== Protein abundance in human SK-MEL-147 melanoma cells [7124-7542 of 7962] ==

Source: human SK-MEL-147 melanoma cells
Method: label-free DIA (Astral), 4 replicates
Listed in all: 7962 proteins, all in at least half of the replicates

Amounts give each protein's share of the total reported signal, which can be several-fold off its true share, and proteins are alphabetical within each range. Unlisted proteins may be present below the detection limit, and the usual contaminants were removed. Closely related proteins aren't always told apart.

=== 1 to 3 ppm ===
ABCA2 (ATP-binding cassette sub-family A member 2); ABCC5 (ATP-binding cassette sub-family C member 5); ABCG2 (Broad substrate specificity ATP-binding cassette transporter ABCG2); ABHD13 (Protein ABHD13); ACTR3B (Actin-related protein 3B); ADAMTSL4 (ADAMTS-like protein 4); ADCY9 (Adenylate cyclase type 9); AFAP1L1 (Actin filament-associated protein 1-like 1); AGPAT2 (1-acyl-sn-glycerol-3-phosphate acyltransferase beta); AKIP1 (A-kinase-interacting protein 1); ALDH1L2 (Mitochondrial 10-formyltetrahydrofolate dehydrogenase); ALKBH6 (Probable RNA/DNA demethylase ALKBH6); ALS2 (Alsin); AMPD3 (AMP deaminase 3); ANKIB1 (Ankyrin repeat and IBR domain-containing protein 1); AP5S1 (AP-5 complex subunit sigma-1); APBB1 (Amyloid beta precursor protein binding family B member 1); AREL1 (Apoptosis-resistant E3 ubiquitin protein ligase 1); ARHGAP11A (Rho GTPase-activating protein 11A); ARHGAP19 (Rho GTPase-activating protein 19); ARHGAP32 (Rho GTPase-activating protein 32); ARHGAP39 (Rho GTPase-activating protein 39); ARHGEF26 (Rho guanine nucleotide exchange factor 26); ARL4C (ADP-ribosylation factor-like protein 4C); ARMC5 (Armadillo repeat-containing protein 5); ARMCX4 (Armadillo repeat-containing X-linked protein 4).
ARMCX5 (Armadillo repeat-containing X-linked protein 5); ARV1 (Protein ARV1); ASNSD1 (Asparagine synthetase domain-containing protein 1); ATF2 (Cyclic AMP-dependent transcription factor ATF-2); ATXN7L3 (Ataxin-7-like protein 3); B3GALNT1 (UDP-GalNAc:beta-1,3-N-acetylgalactosaminyltransferase 1); BAK1 (Bcl-2 homologous antagonist/killer); BANP (Protein BANP); BCL7B (B-cell CLL/lymphoma 7 protein family member B); BLZF1 (Golgin-45); BRCA2 (Breast cancer type 2 susceptibility protein); BRF2 (Transcription factor IIIB 50 kDa subunit); BRK1 (Protein BRICK1); BTBD2 (BTB/POZ domain-containing protein 2); BTN3A3/BTN3A1/BTN3A2 (Butyrophilin subfamily 3 member A3); C16orf87 (UPF0547 protein C16orf87); C19orf25 (UPF0449 protein C19orf25); C2CD2 (C2 domain-containing protein 2); C2orf76 (UPF0538 protein C2orf76); C9orf40 (Uncharacterized protein C9orf40); C9orf72 (Guanine nucleotide exchange factor C9orf72); CA12 (Carbonic anhydrase 12); CADM1 (Cell adhesion molecule 1); CAPN15 (Calpain-15); CBLB (E3 ubiquitin-protein ligase CBL-B); CCBE1 (Collagen and calcium-binding EGF domain-containing protein 1).
CCDC106 (Coiled-coil domain-containing protein 106); CCDC167 (Coiled-coil domain-containing protein 167); CCDC24 (Coiled-coil domain-containing protein 24); CCDC85B (Coiled-coil domain-containing protein 85B); CCNL2 (Cyclin-L2); CDH13 (Cadherin-13); CDKN1C (Cyclin-dependent kinase inhibitor 1C); CENPN (Centromere protein N); CENPO (Centromere protein O); CEP63 (Centrosomal protein of 63 kDa); CHCHD7 (Coiled-coil-helix-coiled-coil-helix domain-containing protein 7); CHST10 (Carbohydrate sulfotransferase 10); CHST3 (Carbohydrate sulfotransferase 3); CIBAR1 (CBY1-interacting BAR domain-containing protein 1); CINP (Cyclin-dependent kinase 2-interacting protein); CLCN2 (Chloride channel protein 2); CLCN6 (H(+)/Cl(-) exchange transporter 6); CLGN (Calmegin); CLIP4 (CAP-Gly domain-containing linker protein 4); CLSTN1 (Calsyntenin-1); CMC1 (COX assembly mitochondrial protein homolog); COL4A1 (Collagen alpha-1(IV) chain); COPRS (Coordinator of PRMT5 and differentiation stimulator); CREB5 (Cyclic AMP-responsive element-binding protein 5); CSPP1 (Centrosome and spindle pole-associated protein 1); CTDSP1 (Carboxy-terminal domain RNA polymerase II polypeptide A small phosphatase 1).
CTHRC1 (Collagen triple helix repeat-containing protein 1); CUEDC1 (CUE domain-containing protein 1); CYB561A3 (Lysosomal membrane ascorbate-dependent ferrireductase CYB561A3); DAG1 (Dystroglycan 1); DCAF5 (DDB1- and CUL4-associated factor 5); DEF8 (Differentially expressed in FDCP 8 homolog); DENND5A (DENN domain-containing protein 5A); DEPDC1B (DEP domain-containing protein 1B); DEPDC7 (DEP domain-containing protein 7); DHRS3 (Short-chain dehydrogenase/reductase 3); DLG3 (Disks large homolog 3); DNAJB5 (DnaJ homolog subfamily B member 5); DNMT3A (DNA (cytosine-5)-methyltransferase 3A); DUSP16 (Dual specificity protein phosphatase 16); DUSP4 (Dual specificity protein phosphatase 4); DVL3 (Segment polarity protein dishevelled homolog DVL-3); DYSF (Dysferlin); DZIP3 (E3 ubiquitin-protein ligase DZIP3); E2F6 (Transcription factor E2F6); EDEM1 (ER degradation-enhancing alpha-mannosidase-like protein 1); EID1 (EP300-interacting inhibitor of differentiation 1); EID2 (EP300-interacting inhibitor of differentiation 2); EMC9 (ER membrane protein complex subunit 9); ENGASE (Cytosolic endo-beta-N-acetylglucosaminidase); ENTPD4 (Ectonucleoside triphosphate diphosphohydrolase 4); EPG5 (Ectopic P granules protein 5 homolog).
EVI5 (Ecotropic viral integration site 5 protein homolog); EXT1 (Exostosin-1); FAM117B (Protein FAM117B); FAM120C (Constitutive coactivator of PPAR-gamma-like protein 2); FAM169A (Soluble lamin-associated protein of 75 kDa); FAM193A (Protein FAM193A); FAM204A (Protein FAM204A); FAM8A1 (Protein FAM8A1); FANCG (Fanconi anemia group G protein); FAS (Tumor necrosis factor receptor superfamily member 6); FASTK (Fas-activated serine/threonine kinase); FBRS (Probable fibrosin-1); FBRSL1 (Fibrosin-1-like protein); FEM1A (Protein fem-1 homolog A); FEZ2 (Fasciculation and elongation protein zeta-2); FHIP2B (FHF complex subunit HOOK-interacting protein 2B); FOXJ2 (Forkhead box protein J2); FOXM1 (Forkhead box protein M1); FRS2 (Fibroblast growth factor receptor substrate 2); FURIN (Furin); FZD2 (Frizzled-2); G6PC3 (Glucose-6-phosphatase 3); GALNT16 (Polypeptide N-acetylgalactosaminyltransferase 16); GALNT4 (Polypeptide N-acetylgalactosaminyltransferase 4); GALT (Galactose-1-phosphate uridylyltransferase); GDPD5 (Glycerophosphodiester phosphodiesterase domain-containing protein 5).
GK2/GK/GK3 (Glycerol kinase 2); GNAO1 (Guanine nucleotide-binding protein G(o) subunit alpha); GNB5 (Guanine nucleotide-binding protein subunit beta-5); GSE1 (Genetic suppressor element 1); HDAC10 (Polyamine deacetylase HDAC10); HDAC4 (Histone deacetylase 4); HECTD4 (Probable E3 ubiquitin-protein ligase HECTD4); HEG1 (Protein HEG homolog 1); HIVEP1 (Zinc finger protein 40); HOMER2 (Homer protein homolog 2); HOXB7 (Homeobox protein Hox-B7); HOXC10 (Homeobox protein Hox-C10); HSPBAP1 (HSPB1-associated protein 1); IBTK (Inhibitor of Bruton tyrosine kinase); ICA1 (Islet cell autoantigen 1); IFT46 (Intraflagellar transport protein 46 homolog); IFT56 (Intraflagellar transport protein 56); IFT70A (Intraflagellar transport protein 70A); IL1B (Interleukin-1 beta); IL6ST (Interleukin-6 receptor subunit beta); ING3 (Inhibitor of growth protein 3); INIP (SOSS complex subunit C); INO80B (INO80 complex subunit B); INO80C (INO80 complex subunit C); INSR (Insulin receptor); IP6K2 (Inositol hexakisphosphate kinase 2).
IRF9 (Interferon regulatory factor 9); ITGB1BP1 (Integrin beta-1-binding protein 1); ITPKB (Inositol-trisphosphate 3-kinase B); ITPKC (Inositol-trisphosphate 3-kinase C); JADE1 (Protein Jade-1); JAG1 (Protein jagged-1); JMJD4 (2-oxoglutarate and iron-dependent oxygenase JMJD4); JRK (Jerky protein homolog); JRKL (Jerky protein homolog-like); KCTD18 (BTB/POZ domain-containing protein KCTD18); KCTD6 (BTB/POZ domain-containing protein KCTD6); KDM4B (Lysine-specific demethylase 4B); KDM6A (Lysine-specific demethylase 6A); KDM8 (Bifunctional peptidase and arginyl-hydroxylase JMJD5); KIAA0319L (Dyslexia-associated protein KIAA0319-like protein); KIAA1191 (Putative monooxygenase p33MONOX); KLC3 (Kinesin light chain 3); KLF12 (Krueppel-like factor 12); KLHDC10 (Kelch domain-containing protein 10); KLHL12 (Kelch-like protein 12); KLHL25 (Kelch-like protein 25); KLHL26 (Kelch-like protein 26); KLHL8 (Kelch-like protein 8); KRIT1 (Krev interaction trapped protein 1); LARP1B (La-related protein 1B); LIMK1 (LIM domain kinase 1).
LIN37 (Protein lin-37 homolog); LRCH2 (Leucine-rich repeat and calponin homology domain-containing protein 2); LRIF1 (Ligand-dependent nuclear receptor-interacting factor 1); LSM10 (U7 snRNA-associated Sm-like protein LSm10); LSM11 (U7 snRNA-associated Sm-like protein LSm11); LTBP4 (Latent-transforming growth factor beta-binding protein 4); MAGI3 (Membrane-associated guanylate kinase, WW and PDZ domain-containing protein 3); MAN2A2 (Alpha-mannosidase 2x); MANBA (Beta-mannosidase); MAP2K5 (Dual specificity mitogen-activated protein kinase kinase 5); MAP3K11 (Mitogen-activated protein kinase kinase kinase 11); MAPDA (N6-Methyl-AMP deaminase); MAPKBP1 (Mitogen-activated protein kinase-binding protein 1); MARCHF6 (E3 ubiquitin-protein ligase MARCHF6); MBTD1 (MBT domain-containing protein 1); MBTPS1 (Membrane-bound transcription factor site-1 protease); MBTPS2 (Membrane-bound transcription factor site-2 protease); MEA1 (Male-enhanced antigen 1); MED13 (Mediator of RNA polymerase II transcription subunit 13); MEGF8 (Multiple epidermal growth factor-like domains protein 8); METAP1D (Methionine aminopeptidase 1D, mitochondrial); METTL21A (Protein N-lysine methyltransferase METTL21A); METTL9 (Protein-L-histidine N-pros-methyltransferase); MEX3A (RNA-binding protein MEX3A); MEX3B (RNA-binding protein MEX3B); MGAT5B (Alpha-1,6-mannosylglycoprotein 6-beta-N-acetylglucosaminyltransferase B).
MICALL2 (MICAL-like protein 2); MINDY1 (Ubiquitin carboxyl-terminal hydrolase MINDY-1); MLXIP (MLX-interacting protein); MNX1 (Motor neuron and pancreas homeobox protein 1); MPLKIP (M-phase-specific PLK1-interacting protein); MRAS (Ras-related protein M-Ras); MSL2 (E3 ubiquitin-protein ligase MSL2); MSRB2 (Methionine-R-sulfoxide reductase B2, mitochondrial); MTERF1 (Transcription termination factor 1, mitochondrial); MTMR10 (Myotubularin-related protein 10); MTRF1L (Peptide chain release factor 1-like, mitochondrial); MVB12B (Multivesicular body subunit 12B); NAA80 (N-alpha-acetyltransferase 80); NAB1 (NGFI-A-binding protein 1); NAPB (Beta-soluble NSF attachment protein); NBR1 (Next to BRCA1 gene 1 protein); NCOA1 (Nuclear receptor coactivator 1); NCR3LG1 (Natural cytotoxicity triggering receptor 3 ligand 1); NDUFB1 (NADH dehydrogenase [ubiquinone] 1 beta subcomplex subunit 1); NEDD9 (Enhancer of filamentation 1); NEU3 (Sialidase-3); NFIL3 (Nuclear factor interleukin-3-regulated protein); NIPAL3 (NIPA-like protein 3); NLRP1 (NACHT, LRR and PYD domains-containing protein 1); NLRX1 (NLR family member X1); NRG1 (Pro-neuregulin-1, membrane-bound isoform).
NSD1 (Histone-lysine N-methyltransferase, H3 lysine-36 specific); OCLN (Occludin); ODC1 (Ornithine decarboxylase); OSBP2 (Oxysterol-binding protein 2); OSBPL5 (Oxysterol-binding protein-related protein 5); OSMR (Oncostatin-M-specific receptor subunit beta); OTULINL (Inactive ubiquitin thioesterase OTULINL); P4HTM (Transmembrane prolyl 4-hydroxylase); PACS2 (Phosphofurin acidic cluster sorting protein 2); PAFAH2 (Platelet-activating factor acetylhydrolase 2, cytoplasmic); PAGR1 (PAXIP1-associated glutamate-rich protein 1); PARD6B (Partitioning defective 6 homolog beta); PBX3 (Pre-B-cell leukemia transcription factor 3); PCGF1 (Polycomb group RING finger protein 1); PDP2 ([Pyruvate dehydrogenase [acetyl-transferring]]-phosphatase 2, mitochondrial); PGAP4 (GPI-N-acetylgalactosamine transferase PGAP4); PHETA1 (Sesquipedalian-1); PHF12 (PHD finger protein 12); PHYH (Phytanoyl-CoA dioxygenase, peroxisomal); PICK1 (PRKCA-binding protein); PIGH (Phosphatidylinositol N-acetylglucosaminyltransferase subunit H); PIP5K1C (Phosphatidylinositol 4-phosphate 5-kinase type-1 gamma); PLA2G7 (Platelet-activating factor acetylhydrolase); PLD2 (Phospholipase D2); PLEKHB2 (Pleckstrin homology domain-containing family B member 2); PLEKHM1 (Pleckstrin homology domain-containing family M member 1).
PLPP6 (Polyisoprenoid diphosphate/phosphate phosphohydrolase PLPP6); PMAIP1 (Phorbol-12-myristate-13-acetate-induced protein 1); PNPLA8 (Calcium-independent phospholipase A2-gamma); POLK (DNA polymerase kappa); POLR2J3/POLR2J/POLR2J2 (DNA-directed RNA polymerase II subunit RPB11-b2); POMT1 (Protein O-mannosyl-transferase 1); POMT2 (Protein O-mannosyl-transferase 2); PPIP5K1 (Inositol hexakisphosphate and diphosphoinositol-pentakisphosphate kinase 1); PPM1L (Protein phosphatase 1L); PPP1R35 (Protein phosphatase 1 regulatory subunit 35); PPP2R5A (Serine/threonine-protein phosphatase 2A 56 kDa regulatory subunit alpha isoform); PRAG1 (Inactive tyrosine-protein kinase PRAG1); PRDM15 (PR domain zinc finger protein 15); PRELID3B (PRELI domain containing protein 3B); PRKCE (Protein kinase C epsilon type); PRPH (Peripherin); PRSS23 (Serine protease 23); PTPN21 (Tyrosine-protein phosphatase non-receptor type 21); PTPRE (Receptor-type tyrosine-protein phosphatase epsilon); PTTG2/PTTG1 (Securin-2); PUS10 (tRNA pseudouridine synthase Pus10); PUSL1 (tRNA pseudouridine synthase-like 1); PXDC1 (PX domain-containing protein 1); RAB39B (Ras-related protein Rab-39B); RALGAPA2 (Ral GTPase-activating protein subunit alpha-2); RAP1GAP2 (Rap1 GTPase-activating protein 2).
RAP2A (Ras-related protein Rap-2a); RAPGEF1 (Rap guanine nucleotide exchange factor 1); RARB (Retinoic acid receptor beta); RASSF3 (Ras association domain-containing protein 3); RECQL4 (ATP-dependent DNA helicase Q4); RETREG2 (Reticulophagy regulator 2); REX1BD (Required for excision 1-B domain-containing protein); RFXANK (DNA-binding protein RFXANK); RGPD8/RGPD5 (RANBP2-like and GRIP domain-containing protein 8); RIC8B (Chaperone Ric-8B); RILPL2 (RILP-like protein 2); RMND1 (Required for meiotic nuclear division protein 1 homolog); RNF170 (E3 ubiquitin-protein ligase RNF170); ROBO1 (Roundabout homolog 1); RPGRIP1L (Protein fantom); RTN4 (Reticulon-4); RTTN (Rotatin); RUSC2 (AP-4 complex accessory subunit RUSC2); RYBP (RING1 and YY1-binding protein); SALL1 (Sal-like protein 1); SBF2 (Myotubularin-related protein 13); SCARF2 (Scavenger receptor class F member 2); SDC1 (Syndecan-1); SDCCAG8 (Serologically defined colon cancer antigen 8); SDSL (Serine dehydratase-like); SEMA3C (Semaphorin-3C).
SENP2 (Sentrin-specific protease 2); SENP5 (Sentrin-specific protease 5); SENP6 (Sentrin-specific protease 6); SENP7 (Sentrin-specific protease 7); SEPTIN3 (Neuronal-specific septin-3); SERGEF (Secretion-regulating guanine nucleotide exchange factor); SFMBT1 (Scm-like with four MBT domains protein 1); SGK3 (Serine/threonine-protein kinase Sgk3); SGO1 (Shugoshin 1); SH2D4A (SH2 domain-containing protein 4A); SHB (SH2 domain-containing adapter protein B); SHFL (Shiftless antiviral inhibitor of ribosomal frameshifting protein); SIAE (Sialate O-acetylesterase); SIAH1 (E3 ubiquitin-protein ligase SIAH1); SIX5 (Homeobox protein SIX5); SLC17A5 (Sialin); SLC26A2 (Sulfate transporter); SLC35B1 (Solute carrier family 35 member B1); SLCO4A1 (Solute carrier organic anion transporter family member 4A1); SMPD2 (Sphingomyelin phosphodiesterase 2); SMUG1 (Single-strand selective monofunctional uracil DNA glycosylase); SNAP47 (Synaptosomal-associated protein 47); SNRK (SNF-related serine/threonine-protein kinase); SNX13 (Sorting nexin-13); SNX16 (Sorting nexin-16); SNX25 (Sorting nexin-25).
SPATA13 (Spermatogenesis-associated protein 13); SPATA33 (Spermatogenesis-associated protein 33); SPPL2A (Signal peptide peptidase-like 2A); SPTLC3 (Serine palmitoyltransferase 3); SREBF2 (Sterol regulatory element-binding protein 2); SRPX (Sushi repeat-containing protein SRPX); SRSF8 (Serine/arginine-rich splicing factor 8); SS18L1 (Calcium-responsive transactivator); STRIP2 (Striatin-interacting protein 2); SUPT20H (Transcription factor SPT20 homolog); SYNC (Syncoilin); TADA2A (Transcriptional adapter 2-alpha); TAF1A (TATA box-binding protein-associated factor RNA polymerase I subunit A); TAF1C (TATA box-binding protein-associated factor RNA polymerase I subunit C); TANK (TRAF family member-associated NF-kappa-B activator); TARBP1 (tRNA (guanosine(18)-2'-O)-methyltransferase TARBP1); TATDN3 (Deoxyribonuclease TATDN3); TCEA2 (Transcription elongation factor A protein 2); TCF19 (Transcription factor 19); TCHP (Trichoplein keratin filament-binding protein); TEDC1 (Tubulin epsilon and delta complex protein 1); TGFB2 (Transforming growth factor beta-2 proprotein); THUMPD2 (U6 snRNA (guanine-N(2))-methyltransferase THUMPD2); TMCO3 (Transmembrane and coiled-coil domain-containing protein 3); TMEM120A (Transmembrane protein 120A); TMEM131L (Transmembrane protein 131-like).
TMEM177 (Transmembrane protein 177); TNFAIP1 (BTB/POZ domain-containing adapter for CUL3-mediated RhoA degradation protein 2); TNFAIP8L1 (Tumor necrosis factor alpha-induced protein 8-like protein 1); TPST1 (Protein-tyrosine sulfotransferase 1); TRIM37 (E3 ubiquitin-protein ligase TRIM37); TROAP (Tastin); TRPM4 (Transient receptor potential cation channel subfamily M member 4); TRPV4 (Transient receptor potential cation channel subfamily V member 4); TTC21B (Tetratricopeptide repeat protein 21B); TTLL4 (Tubulin monoglutamylase TTLL4); ULBP2/RAET1L/RAET1G (UL16-binding protein 2); UNC13B (Protein unc-13 homolog B); UPRT (Uracil phosphoribosyltransferase homolog); USP38 (Ubiquitin carboxyl-terminal hydrolase 38); USP42 (Ubiquitin carboxyl-terminal hydrolase 42); VPS13B (Intermembrane lipid transfer protein VPS13B); VPS37C (Vacuolar protein sorting-associated protein 37C); VRK3 (Serine/threonine-protein kinase VRK3); WDFY2 (WD repeat and FYVE domain-containing protein 2); WDR17 (WD repeat-containing protein 17); WDR25 (WD repeat-containing protein 25); WNT5A (Protein Wnt-5a); WSB2 (WD repeat and SOCS box-containing protein 2); WWC1 (Protein KIBRA); XAGE1A (X antigen family member 1); XRCC3 (DNA repair protein XRCC3).
XYLB (Xylulose kinase); XYLT2 (Xylosyltransferase 2); ZBED5 (Zinc finger BED domain-containing protein 5); ZBTB17 (Zinc finger and BTB domain-containing protein 17); ZBTB4 (Zinc finger and BTB domain-containing protein 4); ZBTB40 (Zinc finger and BTB domain-containing protein 40); ZDBF2 (DBF4-type zinc finger-containing protein 2); ZDHHC17 (Palmitoyltransferase ZDHHC17); ZDHHC18 (Palmitoyltransferase ZDHHC18); ZDHHC21 (Palmitoyltransferase ZDHHC21); ZER1 (Protein zer-1 homolog); ZFHX3 (Zinc finger homeobox protein 3); ZFP1 (Zinc finger protein 1 homolog); ZKSCAN4 (Zinc finger protein with KRAB and SCAN domains 4); ZMAT3 (Zinc finger matrin-type protein 3); ZNF195 (Zinc finger protein 195); ZNF277 (Zinc finger protein 277); ZNF646 (Zinc finger protein 646); ZNF770 (Zinc finger protein 770); ZSCAN12 (Zinc finger and SCAN domain-containing protein 12).

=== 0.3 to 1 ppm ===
ACAD10 (Acyl-CoA dehydrogenase family member 10); COX11 (Cytochrome c oxidase assembly protein COX11, mitochondrial); JMJD7 (Bifunctional peptidase and (3S)-lysyl hydroxylase JMJD7); KMT2C (Histone-lysine N-methyltransferase 2C); MIER3 (Mesoderm induction early response protein 3); PKN3 (Serine/threonine-protein kinase N3); SETD9 (SET domain-containing protein 9); SLC25A46 (Mitochondrial outer membrane protein SLC25A46); SPPL2B (Signal peptide peptidase-like 2B).